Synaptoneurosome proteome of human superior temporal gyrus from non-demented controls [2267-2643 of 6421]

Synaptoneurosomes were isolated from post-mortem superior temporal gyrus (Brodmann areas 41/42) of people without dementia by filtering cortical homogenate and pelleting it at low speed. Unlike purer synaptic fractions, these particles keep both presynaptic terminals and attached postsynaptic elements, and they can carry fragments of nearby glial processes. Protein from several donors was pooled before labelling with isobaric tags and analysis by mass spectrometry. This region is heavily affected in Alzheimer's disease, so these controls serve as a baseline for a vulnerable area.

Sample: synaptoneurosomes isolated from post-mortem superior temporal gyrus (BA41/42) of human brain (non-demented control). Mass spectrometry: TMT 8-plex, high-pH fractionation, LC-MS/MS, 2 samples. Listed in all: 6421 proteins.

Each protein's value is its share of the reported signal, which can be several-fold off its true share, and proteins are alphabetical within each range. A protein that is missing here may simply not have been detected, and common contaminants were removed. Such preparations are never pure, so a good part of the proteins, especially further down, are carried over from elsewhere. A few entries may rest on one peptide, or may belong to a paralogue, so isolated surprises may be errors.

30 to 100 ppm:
gene_name	accession	description	usual_location
A8K586	A8K586	AP-3 complex subunit beta	
A8K8U3	A8K8U3	Calcium-transporting ATPase	
ABCA8	O94911	ABC-type organic anion transporter ABCA8	cell membrane and basolateral cell membrane
ABHD11	Q8NFV4	sn-1-specific diacylglycerol lipase ABHD11	mitochondrion
ACOT13	Q9NPJ3	Acyl-coenzyme A thioesterase 13	cytoplasm and cytosol
ACOX1	Q15067	Peroxisomal acyl-coenzyme A oxidase 1	peroxisome
ACSL4	O60488	Long-chain-fatty-acid--CoA ligase 4	mitochondrion and peroxisome
ACSS3	Q9H6R3	Acyl-CoA synthetase short-chain family member 3, mitochondrial	mitochondrion
ACTG1	P63261	Actin, cytoplasmic 2	cytoplasm and cytoskeleton
ADCY2	Q08462	Adenylate cyclase type 2	membrane and cell membrane
ADGRL2	O95490	Adhesion G protein-coupled receptor L2	postsynaptic cell membrane
ADRM1	Q16186	Proteasomal ubiquitin receptor ADRM1	cytoplasm and nucleus
AGPAT5	Q9NUQ2	1-acyl-sn-glycerol-3-phosphate acyltransferase epsilon	endoplasmic reticulum and nucleus
AIMP1	Q12904	Aminoacyl tRNA synthase complex-interacting multifunctional protein 1	nucleus and cytoplasm
AK2	P54819	Adenylate kinase 2, mitochondrial	mitochondrion
AKAP1	Q92667	A-kinase anchor protein 1, mitochondrial	mitochondrion
AKR7A2	O43488	Aflatoxin B1 aldehyde reductase member 2	mitochondrion and Golgi
ALAD	P13716	Delta-aminolevulinic acid dehydratase	cytoplasm and cytosol
ALDH1B1	P30837	Aldehyde dehydrogenase X, mitochondrial	mitochondrion
ALS2	Q96Q42	Alsin	
APC	P25054	Adenomatous polyposis coli protein	cell junction and adherens junction
ARFIP1	P53367	Arfaptin-1	Golgi
ARMC1	Q9NVT9	Armadillo repeat-containing protein 1	cytoplasm and mitochondrion
ARMCX3	Q9UH62	Armadillo repeat-containing X-linked protein 3	mitochondrion and cytoplasm
ARVCF	O00192	Splicing regulator ARVCF	cell junction and adherens junction
ASRGL1	Q7L266	Isoaspartyl peptidase/L-asparaginase	cytoplasm
ATAT1	Q5SQI0	Alpha-tubulin N-acetyltransferase 1	cytoplasm and membrane
ATG13	O75143	Autophagy-related protein 13	cytoplasm and cytosol
ATG16L1	Q676U5	Autophagy-related protein 16-1	cytoplasm and preautophagosomal structure membrane
ATL2	Q8NHH9	Atlastin-2	endoplasmic reticulum
ATP6AP2	O75787	Renin receptor	endoplasmic reticulum and lysosome
ATPAF1	Q5TC12	ATP synthase mitochondrial F1 complex assembly factor 1	mitochondrion
B2R704	B2R704	cDNA, FLJ93207, highly similar to Homo sapiens microtubule-associated protein 7 (MAP7), mRNA	
B4E106	B4E106	cDNA FLJ53399, highly similar to Monocarboxylate transporter 1	
BMPR2	Q13873	Bone morphogenetic protein receptor type-2	cell membrane
BOLA2	Q9H3K6	BolA-like protein 2	cytoplasm and nucleus
BRAF	P15056	Serine/threonine-protein kinase B-raf	nucleus and cytoplasm
C11orf68	Q9H3H3	UPF0696 protein C11orf68	
C12orf57	Q99622	Protein C10	cytoplasm
CACNB4	O00305	Voltage-dependent L-type calcium channel subunit beta-4	
CAD	P27708	Multifunctional protein CAD	cytoplasm and nucleus
CALU	O43852	Calumenin	endoplasmic reticulum and Golgi
CAPNS1	P04632	Calpain small subunit 1	cytoplasm and cell membrane
CAPS	Q13938	Calcyphosin	cytoplasm
CARMIL2	Q6F5E8	Capping protein, Arp2/3 and myosin-I linker protein 2	cytoplasm and cytoskeleton
CBR4	Q8N4T8	3-oxoacyl-[acyl-carrier-protein] reductase	mitochondrion
CBS	P35520	Cystathionine beta-synthase	cytoplasm and nucleus
CCDC177	Q9NQR7	Coiled-coil domain-containing protein 177	
CCDC90B	Q9GZT6	Coiled-coil domain-containing protein 90B, mitochondrial	mitochondrion
CCS	O14618	Copper chaperone for superoxide dismutase	cytoplasm
CD46	P15529	Membrane cofactor protein	cytoplasmic vesicle and secretory vesicle
CD99L2	Q8TCZ2	CD99 antigen-like protein 2	cell membrane and cell junction
CDK16	Q00536	Cyclin-dependent kinase 16	cytoplasm and cytoplasmic vesicle
CDKL5	O76039	Cyclin-dependent kinase-like 5	nucleus and cytoplasm
CDS2	O95674	Phosphatidate cytidylyltransferase 2	endoplasmic reticulum
CETN2/CETN1	P41208	Centrin-2	cytoplasm and cytoskeleton
CHCHD6	Q9BRQ6	MICOS complex subunit MIC25	mitochondrion
CISD2	Q8N5K1	CDGSH iron-sulfur domain-containing protein 2	endoplasmic reticulum and mitochondrion
CLIP3	Q96DZ5	CAP-Gly domain-containing linker protein 3	cell membrane and cytoplasm
CLUH	O75153	Clustered mitochondria protein homolog	cytoplasm and cytoplasmic granule
CNDP1	Q96KN2	Beta-Ala-His dipeptidase	secreted
CNN3	Q15417	Calponin-3	
CNNM2	Q9H8M5	Metal transporter CNNM2	cell membrane
CNPY3	Q9BT09	Protein canopy homolog 3	endoplasmic reticulum
COA3	Q9Y2R0	Cytochrome c oxidase assembly factor 3 homolog, mitochondrial	mitochondrion
COMT	P21964	Catechol O-methyltransferase	cytoplasm and cell membrane
COPS7A	Q9UBW8	COP9 signalosome complex subunit 7a	cytoplasm and nucleus
COQ3	Q9NZJ6	Ubiquinone biosynthesis O-methyltransferase, mitochondrial	mitochondrion
CORO1B	Q9BR76	Coronin-1B	cytoplasm and cytoskeleton
CRBN	Q96SW2	Protein cereblon	cytoplasm and nucleus
CSK	P41240	Tyrosine-protein kinase CSK	cytoplasm and cell membrane
CSMD2	Q7Z408	CUB and sushi domain-containing protein 2	cell membrane
CSNK1G3	Q9Y6M4	Casein kinase I isoform gamma-3	cytoplasm
CTNNA1	P35221	Catenin alpha-1	cytoplasm and cytoskeleton
CTSB	P07858	Cathepsin B	lysosome and melanosome
CYB5A	P00167	Cytochrome b5	endoplasmic reticulum and microsome membrane
CYFIP1	Q7L576	Cytoplasmic FMR1-interacting protein 1	cytoplasm and perinuclear region
CZIB	Q9NWV4	CXXC motif containing zinc binding protein	
D2HGDH	Q8N465	D-2-hydroxyglutarate dehydrogenase, mitochondrial	mitochondrion
DAGLA	Q9Y4D2	Diacylglycerol lipase-alpha	cell membrane and postsynaptic density membrane
DAGLB	Q8NCG7	Diacylglycerol lipase-beta	cell membrane
DCAF7	P61962	DDB1- and CUL4-associated factor 7	cytoplasm and nucleus
DDX17	Q92841	Probable ATP-dependent RNA helicase DDX17	nucleus and nucleolus
DDX39B	Q13838	Spliceosome RNA helicase DDX39B	nucleus and cytoplasm
DDX6	P26196	Probable ATP-dependent RNA helicase DDX6	cytoplasm and p-body
DFFA	O00273	DNA fragmentation factor subunit alpha	cytoplasm
DGKI	O75912	Diacylglycerol kinase iota	cell projection and axon
DHRS7	Q9Y394	Dehydrogenase/reductase SDR family member 7	endoplasmic reticulum
DIS3L2	Q8IYB7	DIS3-like exonuclease 2	cytoplasm and p-body
DMAC2L	Q99766	ATP synthase subunit s, mitochondrial	mitochondrion
DNAJA4	Q8WW22	DnaJ homolog subfamily A member 4	membrane
DNAJB14	Q8TBM8	DnaJ homolog subfamily B member 14	endoplasmic reticulum and nucleus
DNAJC10	Q8IXB1	DnaJ homolog subfamily C member 10	endoplasmic reticulum
DNPEP	Q9ULA0	Aspartyl aminopeptidase	cytoplasm
DOCK1	Q14185	Dedicator of cytokinesis protein 1	cytoplasm and membrane
DTX3	Q8N9I9	Probable E3 ubiquitin-protein ligase DTX3	cytoplasm
DYNLT3	P51808	Dynein light chain Tctex-type 3	nucleus and cytoplasm
EDC4	Q6P2E9	Enhancer of mRNA-decapping protein 4	cytoplasm and p-body
EFR3A	Q14156	Protein EFR3 homolog A	cell membrane and cytoplasm
EHBP1	Q8NDI1	EH domain-binding protein 1	cytoplasm and membrane
EIF1	P41567	Eukaryotic translation initiation factor 1	cytoplasm
EIF2B4	Q9UI10	Translation initiation factor eIF2B subunit delta	cytoplasm and cytosol
EIF3I	Q13347	Eukaryotic translation initiation factor 3 subunit I	cytoplasm
EIF3K	Q9UBQ5	Eukaryotic translation initiation factor 3 subunit K	nucleus and cytoplasm
EIPR1	Q53HC9	EARP and GARP complex-interacting protein 1	Golgi
ELP1	O95163	Elongator complex protein 1	cytoplasm and nucleus
EMD	P50402	Emerin	nucleus
EPN2	O95208	Epsin-2	cytoplasm and cytoplasmic vesicle
ERBIN	Q96RT1	Erbin	cell junction and hemidesmosome
ERGIC1	Q969X5	Endoplasmic reticulum-Golgi intermediate compartment protein 1	endoplasmic reticulum and Golgi
ERP44	Q9BS26	Endoplasmic reticulum resident protein 44	endoplasmic reticulum
ETHE1	O95571	Persulfide dioxygenase ETHE1, mitochondrial	cytoplasm and nucleus
F3	P13726	Tissue factor	membrane and secreted
FABP7	O15540	Fatty acid-binding protein, brain	cytoplasm
FAF2	Q96CS3	FAS-associated factor 2	cytoplasm and lipid droplet
FAIM2	Q9BWQ8	Protein lifeguard 2	cell membrane and membrane raft
FAM131B	Q86XD5	Protein FAM131B	
FAM171A2	A8MVW0	Protein FAM171A2	membrane
FAM3C	Q92520	Protein FAM3C	secreted and cytoplasmic vesicle
FBXL20	Q96IG2	F-box/LRR-repeat protein 20	cytoplasm
FDXR	P22570	NADPH:adrenodoxin oxidoreductase, mitochondrial	mitochondrion
FGG	P02679	Fibrinogen gamma chain	secreted
FKBP15	Q5T1M5	FK506-binding protein 15	cytoplasm and cell projection
FKBP1A	P62942	Peptidyl-prolyl cis-trans isomerase FKBP1A	cytoplasm and cytosol
FKBP5	Q13451	Peptidyl-prolyl cis-trans isomerase FKBP5	cytoplasm and nucleus
FLNC	Q14315	Filamin-C	cytoplasm and membrane
FMR1	Q06787	Fragile X messenger ribonucleoprotein 1	cytoplasm and cytoplasmic ribonucleoprotein granule
FUNDC2	Q9BWH2	FUN14 domain-containing protein 2	mitochondrion and nucleus
FUS	P35637	RNA-binding protein FUS	nucleus
FXN	Q16595	Frataxin, mitochondrial	mitochondrion and cytoplasm
FXR2	P51116	RNA-binding protein FXR2	cytoplasm and cytoplasmic ribonucleoprotein granule
GAB1	Q13480	GRB2-associated-binding protein 1	
GC	P02774	Vitamin D-binding protein	secreted
GCA	P28676	Grancalcin	cytoplasm and cytoplasmic granule membrane
GCSH	P23434	Glycine cleavage system H protein, mitochondrial	mitochondrion
GDE1	Q9NZC3	Glycerophosphodiester phosphodiesterase 1	cell membrane and cytoplasmic vesicle membrane
GDPD1	Q8N9F7	Lysophospholipase D GDPD1	cytoplasm and membrane
GFUS	Q13630	GDP-L-fucose synthase	
GGT7	Q9UJ14	Glutathione hydrolase 7	membrane
GHDC	Q8N2G8	GH3 domain-containing protein	endoplasmic reticulum and nucleus
GLRX3	O76003	Glutaredoxin-3	cytoplasm and cytosol
GM2A	P17900	Ganglioside GM2 activator	lysosome
GMDS	O60547	GDP-mannose 4,6 dehydratase	
GNB4	Q9HAV0	Guanine nucleotide-binding protein subunit beta-4	
GORASP2	Q9H8Y8	Golgi reassembly-stacking protein 2	Golgi and endoplasmic reticulum
GRIN2A	Q12879	Glutamate receptor ionotropic, NMDA 2A	cell projection and dendritic spine
GRM7	Q14831	Metabotropic glutamate receptor 7	cell membrane
GUCY1A1	Q02108	Guanylate cyclase soluble subunit alpha-1	cytoplasm
GUF1	Q8N442	Translation factor GUF1, mitochondrial	mitochondrion
HCN1	O60741	Potassium/sodium hyperpolarization-activated cyclic nucleotide-gated channel 1	cell membrane
HDGF	P51858	Hepatoma-derived growth factor	nucleus and cytoplasm
HECTD1	Q9ULT8	E3 ubiquitin-protein ligase HECTD1	
HECW1	Q76N89	E3 ubiquitin-protein ligase HECW1	cytoplasm
HERC2	O95714	E3 ubiquitin-protein ligase HERC2	cytoplasm and cytoskeleton
HLA-A	P04439	HLA class I histocompatibility antigen, A alpha chain	cell membrane and endoplasmic reticulum
HNRNPA0	Q13151	Heterogeneous nuclear ribonucleoprotein A0	nucleus
HNRNPM	P52272	Heterogeneous nuclear ribonucleoprotein M	nucleus and nucleolus
HSD17B8	Q92506	(3R)-3-hydroxyacyl-CoA dehydrogenase	mitochondrion
HTRA1	Q92743	Serine protease HTRA1	cell membrane and secreted
I6TRR8	I6TRR8	SND1-BRAF fusion	
IGKC	P01834	Immunoglobulin kappa constant	secreted and cell membrane
IGSF1	Q8N6C5	Immunoglobulin superfamily member 1	membrane and secreted
IGSF9B	Q9UPX0	Protein turtle homolog B	postsynaptic cell membrane and postsynaptic density
IMPDH2	P12268	Inosine-5'-monophosphate dehydrogenase 2	cytoplasm and nucleus
IQSEC3	Q9UPP2	IQ motif and SEC7 domain-containing protein 3	cytoplasm and postsynaptic density
IRS2	Q9Y4H2	Insulin receptor substrate 2	cytoplasm and cytosol
ISCA1	Q9BUE6	Iron-sulfur cluster assembly 1 homolog, mitochondrial	mitochondrion
ISOC2	Q96AB3	Isochorismatase domain-containing protein 2	cytoplasm and nucleus
ITFG1	Q8TB96	T-cell immunomodulatory protein	secreted and membrane
ITIH4	Q14624	Inter-alpha-trypsin inhibitor heavy chain H4	secreted
JAM2	P57087	Junctional adhesion molecule B	cell membrane and cell junction
KAZN	Q674X7	Kazrin	cytoplasm and cytoskeleton
KCNQ2	O43526	Potassium voltage-gated channel subfamily KQT member 2	cell membrane
KCTD12	Q96CX2	BTB/POZ domain-containing protein KCTD12	presynaptic cell membrane and postsynaptic cell membrane
KIT	P10721	Mast/stem cell growth factor receptor Kit	cell membrane and cytoplasm
KPNA3	O00505	Importin subunit alpha-4	cytoplasm and nucleus
LMAN1	P49257	Protein ERGIC-53	endoplasmic reticulum and Golgi
LMNB2	Q03252	Lamin-B2	nucleus
LRRFIP2	Q9Y608	Leucine-rich repeat flightless-interacting protein 2	
LSS	P48449	Lanosterol synthase	endoplasmic reticulum
LUZP1	Q86V48	Leucine zipper protein 1	cytoplasm and cytoskeleton
LYPLAL1	Q5VWZ2	Lysophospholipase-like protein 1	cytoplasm and cytosol
LYRM1	O43325	LYR motif-containing protein 1	nucleus
LZTS3	O60299	Leucine zipper putative tumor suppressor 3	synapse and postsynaptic density
MACROD1	Q9BQ69	ADP-ribose glycohydrolase MACROD1	nucleus
MAP4K3	Q8IVH8	Mitogen-activated protein kinase kinase kinase kinase 3	
MARK1	Q9P0L2	Serine/threonine-protein kinase MARK1	cell membrane and cytoplasm
MAST1	Q9Y2H9	Microtubule-associated serine/threonine-protein kinase 1	cell membrane and cytoplasm
MAST3	O60307	Microtubule-associated serine/threonine-protein kinase 3	cytoplasm
MIEF1	Q9NQG6	Mitochondrial dynamics protein MIEF1	mitochondrion
MIX23	Q4VC31	Protein MIX23	
MMAB	Q96EY8	Corrinoid adenosyltransferase MMAB	mitochondrion
MOB2	Q70IA6	MOB kinase activator 2	nucleus and cytoplasm
MOSPD2	Q8NHP6	Motile sperm domain-containing protein 2	endoplasmic reticulum
MPDZ	O75970	Multiple PDZ domain protein	cell membrane and apical cell membrane
MPP7	Q5T2T1	MAGUK p55 subfamily member 7	membrane and lateral cell membrane
MRPL1	Q9BYD6	Large ribosomal subunit protein uL1m	mitochondrion
MRPL37	Q9BZE1	Large ribosomal subunit protein mL37	mitochondrion
MRPS16	Q9Y3D3	Small ribosomal subunit protein bS16m	mitochondrion
MRPS26	Q9BYN8	Small ribosomal subunit protein mS26	mitochondrion
MRPS7	Q9Y2R9	Small ribosomal subunit protein uS7m	mitochondrion
MRTFB	Q9ULH7	Myocardin-related transcription factor B	nucleus
MTIF2	P46199	Translation initiation factor IF-2, mitochondrial	mitochondrion
MTMR9	Q96QG7	Myotubularin-related protein 9	cytoplasm and cell projection
MTRES1	Q9P0P8	Mitochondrial transcription rescue factor 1	mitochondrion
MTSS2	Q765P7	Protein MTSS 2	cytoplasm and cell projection
MTURN	Q8N3F0	Maturin	cytoplasm
MYO1B	O43795	Unconventional myosin-Ib	
NAE1	Q13564	NEDD8-activating enzyme E1 regulatory subunit	cell membrane
NAP1L1	P55209	Nucleosome assembly protein 1-like 1	nucleus and melanosome
NEMF	O60524	Ribosome quality control complex subunit NEMF	cytoplasm and cytosol
NHERF2	Q15599	Na(+)/H(+) exchange regulatory cofactor NHE-RF2	endomembrane system and nucleus
NME3	Q13232	Nucleoside diphosphate kinase 3	mitochondrion and cytoplasm
NOMO2	Q5JPE7	BOS complex subunit NOMO2	endoplasmic reticulum
NOS1	P29475	Nitric oxide synthase 1	cell membrane and sarcolemma
NPC1	O15118	NPC intracellular cholesterol transporter 1	late endosome membrane and lysosome
NQO2	P16083	Ribosyldihydronicotinamide dehydrogenase [quinone]	cytoplasm
NRBP2	Q9NSY0	Nuclear receptor-binding protein 2	cytoplasm
NRXN2	Q9P2S2	Neurexin-2	presynaptic cell membrane
NUCB1	Q02818	Nucleobindin-1	Golgi and cytoplasm
NUDT3	O95989	Diphosphoinositol polyphosphate phosphohydrolase 1	cytoplasm and nucleus
NUDT4/NUDT4B	Q9NZJ9	Diphosphoinositol polyphosphate phosphohydrolase 2	cytoplasm
NUDT9	Q9BW91	ADP-ribose pyrophosphatase, mitochondrial	mitochondrion
OPHN1	O60890	Oligophrenin-1	postsynapse and presynapse
OPLAH	O14841	5-oxoprolinase	cytoplasm and cytosol
OTUD7B	Q6GQQ9	OTU domain-containing protein 7B	cytoplasm and nucleus
PALS1	Q8N3R9	Protein PALS1	Golgi and cell membrane
PCDHAC2/PCDHA10	Q9Y5I4	Protocadherin alpha-C2	cell membrane
PEF1	Q9UBV8	Peflin	cytoplasm and endoplasmic reticulum
PEX14	O75381	Peroxisomal membrane protein PEX14	peroxisome
PFAS	O15067	Phosphoribosylformylglycinamidine synthase	cytoplasm
PFDN2	Q9UHV9	Prefoldin subunit 2	nucleus and cytoplasm
PI4K2A	Q9BTU6	Phosphatidylinositol 4-kinase type 2-alpha	Golgi and membrane raft
PIK3CB	P42338	Phosphatidylinositol 4,5-bisphosphate 3-kinase catalytic subunit beta isoform	cytoplasm and nucleus
PIKFYVE	Q9Y2I7	1-phosphatidylinositol 3-phosphate 5-kinase	endosome membrane and early endosome membrane
PLCB4	Q15147	1-phosphatidylinositol 4,5-bisphosphate phosphodiesterase beta-4	cell membrane
PLD1	Q13393	Phospholipase D1	cytoplasm and perinuclear region
PLD3	Q8IV08	5'-3' exonuclease PLD3	endoplasmic reticulum and lysosome
PLEKHA2	Q9HB19	Pleckstrin homology domain-containing family A member 2	cytoplasm and cell membrane
PLPBP	O94903	Pyridoxal phosphate homeostasis protein	
PLXND1	Q9Y4D7	Plexin-D1	cell membrane and cell projection
PNPO	Q9NVS9	Pyridoxine-5'-phosphate oxidase	
POLDIP2	Q9Y2S7	Polymerase delta-interacting protein 2	mitochondrion and nucleus
PPCS	Q9HAB8	Phosphopantothenate--cysteine ligase	
PPIL3	Q9H2H8	Peptidyl-prolyl cis-trans isomerase-like 3	
PPIP5K2	O43314	Inositol hexakisphosphate and diphosphoinositol-pentakisphosphate kinase 2	cytoplasm and cytosol
PPL	O60437	Periplakin	cell junction and desmosome
PPM1B	O75688	Protein phosphatase 1B	cytoplasm and cytosol
PPP1R14A	Q96A00	Protein phosphatase 1 regulatory subunit 14A	cytoplasm
PRKACA	P17612	cAMP-dependent protein kinase catalytic subunit alpha	cytoplasm and cell membrane
PRKAR1B	B4DM81	Protein kinase, cAMP-dependent, regulatory, type I, beta, isoform CRA_b	
PRKCD	Q05655	Protein kinase C delta type	cytoplasm and perinuclear region
PRMT1	Q99873	Protein arginine N-methyltransferase 1	nucleus and nucleoplasm
PRODH	O43272	Proline dehydrogenase 1, mitochondrial	mitochondrion
PRPSAP1	Q14558	Phosphoribosyl pyrophosphate synthase-associated protein 1	
PSD2	Q9BQI7	PH and SEC7 domain-containing protein 2	cell membrane and cell projection
PSMA5	P28066	Proteasome subunit alpha type-5	cytoplasm and nucleus
PSMB5	P28074	Proteasome subunit beta type-5	cytoplasm and nucleus
PSMD5	Q16401	26S proteasome non-ATPase regulatory subunit 5	
PSMD7	P51665	26S proteasome non-ATPase regulatory subunit 7	
PTGR2	Q8N8N7	Prostaglandin reductase 2	cytoplasm
PTPN5	P54829	Tyrosine-protein phosphatase non-receptor type 5	endoplasmic reticulum
PTPRT	O14522	Receptor-type tyrosine-protein phosphatase T	membrane
PTRHD1	Q6GMV3	Putative peptidyl-tRNA hydrolase PTRHD1	
PUF60	Q9UHX1	Poly(U)-binding-splicing factor PUF60	nucleus
PYCR3	Q53H96	Pyrroline-5-carboxylate reductase 3	cytoplasm
Q8N5F4	Q8N5F4	Lambda-chain (AA -20 to 215)	
QARS1	P47897	Glutamine--tRNA ligase	cytoplasm and cytosol
QKI	Q96PU8	KH domain-containing RNA-binding protein QKI	nucleus and cytoplasm
RAB15	P59190	Ras-related protein Rab-15	cell membrane
RAB37	Q96AX2	Ras-related protein Rab-37	cytoplasmic vesicle and cell projection
RAB3B	P20337	Ras-related protein Rab-3B	cell membrane and Golgi
RAB5A	P20339	Ras-related protein Rab-5A	cell membrane and early endosome membrane
RAB5B	P61020	Ras-related protein Rab-5B	cell membrane and early endosome membrane
RABGAP1L	Q5R372	Rab GTPase-activating protein 1-like	cytoplasmic vesicle and early endosome
RABL2B/RABL2A	Q9UNT1	Rab-like protein 2B	cytoplasm and cytoskeleton
RAPGEF1	Q13905	Rap guanine nucleotide exchange factor 1	early endosome
RASA3	Q14644	Ras GTPase-activating protein 3	cell membrane
RDH13	Q8NBN7	Retinol dehydrogenase 13	mitochondrion
RELA	Q04206	Transcription factor p65	nucleus and cytoplasm
REPS1	Q96D71	RalBP1-associated Eps domain-containing protein 1	membrane and clathrin-coated pit
RFTN2	Q52LD8	Raftlin-2	cell membrane
RIMS2	Q9UQ26	Regulating synaptic membrane exocytosis protein 2	cell membrane and synapse
RMC1	Q96DM3	Regulator of MON1-CCZ1 complex	lysosome and late endosome membrane
RMDN1	Q96DB5	Regulator of microtubule dynamics protein 1	cytoplasm and cytoskeleton
RNPEP	Q9H4A4	Aminopeptidase B	secreted
ROBO2	Q9HCK4	Roundabout homolog 2	membrane
RPL15	P61313	Large ribosomal subunit protein eL15	cytoplasm
RPL23	P62829	Large ribosomal subunit protein uL14	cytoplasm
RPL27A	P46776	Large ribosomal subunit protein uL15	cytoplasm
RPL30	P62888	Large ribosomal subunit protein eL30	cytoplasm
RPL37A	P61513	Large ribosomal subunit protein eL43	cytoplasm
RPL8	P62917	Large ribosomal subunit protein uL2	cytoplasm
RPL9	P32969	Large ribosomal subunit protein uL6	cytoplasm
RUSF1	Q96GQ5	RUS family member 1	membrane
S100A6	P06703	Protein S100-A6	nucleus and cytoplasm
SARM1	Q6SZW1	NAD(+) hydrolase SARM1	cytoplasm and cell projection
SBF2	Q86WG5	Myotubularin-related protein 13	cytoplasm and perinuclear region
SCN1A	P35498	Sodium channel protein type 1 subunit alpha	cell membrane
SCYL2	Q6P3W7	SCY1-like protein 2	cytoplasmic vesicle and clathrin-coated vesicle
SEC11C	Q9BY50	Signal peptidase complex catalytic subunit SEC11C	endoplasmic reticulum
SEMA7A	O75326	Semaphorin-7A	cell membrane
SERPINB1	P30740	Leukocyte elastase inhibitor	secreted and cytoplasm
SERPINB9	P50453	Serpin B9	cytoplasm
SERPINE2	P07093	Glia-derived nexin	secreted and extracellular space
SLC12A6	Q9UHW9	Solute carrier family 12 member 6	cell membrane and basolateral cell membrane
SLC14A1	A0A068W8S0	Urea transporter	
SLC17A6	Q9P2U8	Vesicular glutamate transporter 2	cytoplasmic vesicle and secretory vesicle
SLC22A23	A1A5C7	Solute carrier family 22 member 23	membrane
SLC4A3	P48751	Anion exchange protein 3	cell membrane
SLIRP	Q9GZT3	SRA stem-loop-interacting RNA-binding protein, mitochondrial	mitochondrion and nucleus
SMS	P52788	Spermine synthase	
SNF8	Q96H20	Vacuolar-sorting protein SNF8	cytoplasm and endosome membrane
SNX12	Q9UMY4	Sorting nexin-12	membrane
SNX18	Q96RF0	Sorting nexin-18	endomembrane system and endosome membrane
SNX7	Q9UNH6	Sorting nexin-7	early endosome membrane
SPAST	Q9UBP0	Spastin	membrane and endoplasmic reticulum
SPTLC1	O15269	Serine palmitoyltransferase 1	endoplasmic reticulum
SRP14	P37108	Signal recognition particle 14 kDa protein	cytoplasm
STAT3	P40763	Signal transducer and activator of transcription 3	cytoplasm and nucleus
STIM1	Q13586	Stromal interaction molecule 1	cell membrane and endoplasmic reticulum
STK24	Q9Y6E0	Serine/threonine-protein kinase 24	cytoplasm and nucleus
STRN4	Q9NRL3	Striatin-4	cytoplasm
STT3A	P46977	Dolichyl-diphosphooligosaccharide--protein glycosyltransferase subunit STT3A	endoplasmic reticulum
STX6	O43752	Syntaxin-6	Golgi and recycling endosome membrane
SUB1	P53999	Activated RNA polymerase II transcriptional coactivator p15	nucleus
SWAP70	Q9UH65	Switch-associated protein 70	cytoplasm and cell membrane
SYT5	O00445	Synaptotagmin-5	cytoplasmic vesicle and secretory vesicle
TAGLN2	P37802	Transgelin-2	
TARS3	A2RTX5	Threonine--tRNA ligase 2, cytoplasmic	cytoplasm and nucleus
TBC1D23	Q9NUY8	TBC1 domain family member 23	Golgi and cytoplasmic vesicle
TBCE	Q15813	Tubulin-specific chaperone E	cytoplasm and cytoskeleton
TFG	Q92734	Protein TFG	endoplasmic reticulum
TGFBRAP1	Q8WUH2	Transforming growth factor-beta receptor-associated protein 1	cytoplasm and early endosome
TIAM1	Q13009	Rho guanine nucleotide exchange factor TIAM1	cell junction and cell membrane
TIMM10	P62072	Mitochondrial import inner membrane translocase subunit Tim10	mitochondrion
TIMM21	Q9BVV7	Mitochondrial import inner membrane translocase subunit Tim21	mitochondrion
TMED8	Q6PL24	Protein TMED8	
TMEM126A	Q9H061	Transmembrane protein 126A	mitochondrion
TMEM181	Q9P2C4	Transmembrane protein 181	membrane
TMEM245	Q9H330	Transmembrane protein 245	membrane
TMEM33	P57088	Transmembrane protein 33	endoplasmic reticulum and melanosome
TMEM94	Q12767	Transmembrane protein 94	endoplasmic reticulum
TMT1A	Q9H8H3	Thiol S-methyltransferase TMT1A	lipid droplet and endoplasmic reticulum
TPR	P12270	Nucleoprotein TPR	nucleus and nuclear pore complex
TRAPPC2L	Q9UL33	Trafficking protein particle complex subunit 2-like protein	cytoplasm and perinuclear region
TRIM9	Q9C026	E3 ubiquitin-protein ligase TRIM9	cytoplasm and cell projection
TRPV2	Q9Y5S1	Transient receptor potential cation channel subfamily V member 2	cell membrane and cytoplasm
TSG101	Q99816	Tumor susceptibility gene 101 protein	cytoplasm and early endosome membrane
TTC1	Q99614	Tetratricopeptide repeat protein 1	
TTYH1	Q9H313	Protein tweety homolog 1	cell membrane
TUSC2	O75896	Tumor suppressor candidate 2	
TXNDC5	Q8NBS9	Thioredoxin domain-containing protein 5	endoplasmic reticulum
UBAP2L	Q14157	Ubiquitin-associated protein 2-like	nucleus and chromosome
UBE3B	Q7Z3V4	Ubiquitin-protein ligase E3B	postsynaptic density
UBLCP1	Q8WVY7	Ubiquitin-like domain-containing CTD phosphatase 1	nucleus
UBR3	Q6ZT12	E3 ubiquitin-protein ligase UBR3	membrane
UBXN4	Q92575	UBX domain-containing protein 4	endoplasmic reticulum and nucleus
UFD1	Q92890	Ubiquitin recognition factor in ER-associated degradation protein 1	nucleus and cytoplasm
UNC13C	Q8NB66	Protein unc-13 homolog C	cytoplasm and membrane
UNC45A	Q9H3U1	Protein unc-45 homolog A	cytoplasm and perinuclear region
UNC5C	O95185	Netrin receptor UNC5C	cell membrane and cell surface
UQCC1	Q9NVA1	Ubiquinol-cytochrome c reductase complex assembly factor 1	mitochondrion and cytoplasmic vesicle
USP10	Q14694	Ubiquitin carboxyl-terminal hydrolase 10	cytoplasm and nucleus
USP54	Q70EL1	Ubiquitin carboxyl-terminal hydrolase 54	
UVRAG	Q9P2Y5	UV radiation resistance-associated gene protein	late endosome and lysosome
VAMP1	P23763	Vesicle-associated membrane protein 1	cytoplasmic vesicle and secretory vesicle
VPS45	Q9NRW7	Vacuolar protein sorting-associated protein 45	Golgi and endosome membrane
VPS52	Q8N1B4	Vacuolar protein sorting-associated protein 52 homolog	Golgi and endosome membrane
WARS2	Q9UGM6	Tryptophan--tRNA ligase, mitochondrial	mitochondrion
WASHC2C	Q9Y4E1	WASH complex subunit 2C	early endosome membrane and cell membrane
WDR11	Q9BZH6	WD repeat-containing protein 11	cytoplasm and cytoskeleton
WDR45	Q9Y484	WD repeat domain phosphoinositide-interacting protein 4	preautophagosomal structure and cytoplasm
WDR81	Q562E7	WD repeat-containing protein 81	early endosome membrane and late endosome membrane
YES1	P07947	Tyrosine-protein kinase Yes	cell membrane and cytoplasm
ZC3HAV1	Q7Z2W4	Zinc finger CCCH-type antiviral protein 1	cytoplasm and nucleus
ZYX	Q15942	Zyxin	cytoplasm and cytoskeleton